Phosphosite changes after 10 min NGF stimulation of TrkA-expressing human SH-SY5Y neuroblastoma cells

SH-SY5Y is a human neuroblastoma cell line. Here it was engineered to stably express TrkA (NTRK1), the receptor tyrosine kinase for nerve growth factor (NGF). Cells were stimulated with NGF for 10 minutes and compared with unstimulated cells. Phosphopeptides were enriched on titanium dioxide before label-free mass spectrometry.

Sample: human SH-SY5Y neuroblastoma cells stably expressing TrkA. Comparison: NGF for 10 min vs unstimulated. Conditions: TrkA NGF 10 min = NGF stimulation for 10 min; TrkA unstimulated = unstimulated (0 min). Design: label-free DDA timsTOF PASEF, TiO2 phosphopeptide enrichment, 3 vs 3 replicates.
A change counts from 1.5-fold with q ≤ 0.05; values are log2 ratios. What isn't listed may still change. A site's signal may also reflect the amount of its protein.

Of 1547 phosphorylation sites tested, 8 were higher and none lower in “TrkA NGF 10 min” than in “TrkA unstimulated”.

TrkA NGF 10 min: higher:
gene	residue	protein id	log2 ratio
MAPK3	Y204	P27361	+2.9
STRA6	S605	Q9BX79	+2.1
MAPK1	Y187	P28482	+2.0
PPP1R12A	S507	O14974	+1.9
TPR	T2116	P12270	+1.9
GATA3	S115	P23771	+1.8
GAB2	S543	Q9UQC2	+1.8
TPR	S2155	P12270	+1.5

The strongest increase is MAPK3 Y204, and MAPK1 Y187 also rises. These are the tyrosines in the TEY activation loops of ERK1 and ERK2, which shows the MAPK cascade switching on within minutes. GAB2 S543 and two sites on the nuclear pore protein TPR also rise. TrkA is overexpressed here, so signalling strength may exceed that of cells expressing the receptor at natural levels.